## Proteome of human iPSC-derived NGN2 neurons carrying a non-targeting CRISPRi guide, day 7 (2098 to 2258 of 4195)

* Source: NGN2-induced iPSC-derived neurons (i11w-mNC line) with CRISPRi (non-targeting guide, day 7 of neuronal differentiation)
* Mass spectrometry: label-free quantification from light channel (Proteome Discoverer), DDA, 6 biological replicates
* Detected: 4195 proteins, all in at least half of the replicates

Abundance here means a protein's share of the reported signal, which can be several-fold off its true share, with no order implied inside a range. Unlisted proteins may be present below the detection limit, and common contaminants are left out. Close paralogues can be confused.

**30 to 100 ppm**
* ACOT9
* ACP2
* ACSF2
* ADPRS
* ARMT1
* ATP13A1
* BCCIP
* CBL
* CD200
* CPSF1
* CSNK1E
* DNAJB1
* DNAJB6
* DNAJC9
* EIF4G3
* EMC7
* EPS15L1
* ETHE1
* FAM169A
* FDXR
* GFRA1
* GMPPB
* GNL1
* GPRIN1
* IPO4
* KIF5A
* KRAS
* LIN7A
* LSM14A
* MARK1
* MAT2B
* MCCC1
* MSMO1
* MTCH1
* MTPN
* MYO1C
* NAA50
* NARS2
* NBEA
* NCALD
* NELFA
* NPLOC4
* NRDC
* NRXN2
* NUDT2
* PICALM
* PLCL1
* PPM1B
* PRP4K
* PRRC2C
* PSME2
* RAB39B
* RAB3GAP1
* RNF20
* RPL26
* RRAGA
* RSF1
* SCD
* SCP2
* SDF2
* SEC24A
* SEC61A1
* SGPL1
* SIGMAR1
* SNX1
* SNX18
* SNX30
* SV2A
* TLE3
* TNPO2
* TOR1AIP1
* TRRAP
* UBASH3B
* USP15
* VAV2
* VPS18
* WDR12
* YTHDF3

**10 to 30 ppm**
* ABHD6
* AGAP1
* AIP
* ARFGAP1
* ARL8B
* ARPC5L
* ARRB2
* ATP1B2
* BDH1
* CAMSAP1
* CCDC90B
* CLINT1
* CMTR1
* CPT2
* CREB1
* DNAJC6
* ECHDC1
* EXOC6B
* EXOSC5
* FIBP
* FLNB
* GATAD2B
* GATM
* GTF3C4
* GTPBP2
* HCCS
* HSP90AB4P
* JAGN1
* KCTD12
* KIF3A
* KPNA1
* LAMC1
* LNPK
* LSM7
* MEAK7
* MICAL3
* MRPL13
* MRPL44
* MTMR9
* MTX1
* NCBP2
* NDUFB5
* NDUFS8
* NOC2L
* NRBP1
* NUP153
* OCIAD2
* OGFR
* OXA1L
* PALM2AKAP2
* PDE6D
* PDZD8
* PEX5
* PIP4K2B
* PPCS
* PPP1R18
* PPP2CB
* PPP4R3A
* PRKG2
* PTRH2
* RAB3B
* RAB8A
* REEP1
* SCAMP5
* SEC24B
* SH3GL1
* SLC25A12
* SMNDC1
* SNX9
* SPCS3
* STRN3
* SUCLG2
* TMA16
* TMEM201
* TMEM214
* TXNDC9
* UBA5
* UNC13B
* UTP20
* VIRMA
* VPS51
* WASF1
* WDFY1